## REEP5 – Receptor expression-enhancing protein in Canis lupus

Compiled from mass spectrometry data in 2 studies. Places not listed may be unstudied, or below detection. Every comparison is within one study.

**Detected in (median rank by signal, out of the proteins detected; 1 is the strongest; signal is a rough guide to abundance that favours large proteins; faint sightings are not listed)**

- endothelial colony-forming cells	#440 of 7200 (1 study)

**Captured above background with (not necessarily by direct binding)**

- claudin 18.2 pull-down vs GFP alone, in anti-GFP pull-downs from MDCK-C7 cells expressing tagged human claudins or GFP: 5.1× (n=4)
- claudin 24 pull-down vs GFP alone, in anti-GFP pull-downs from MDCK-C7 cells expressing tagged human claudins or GFP: 2.3× (n=4)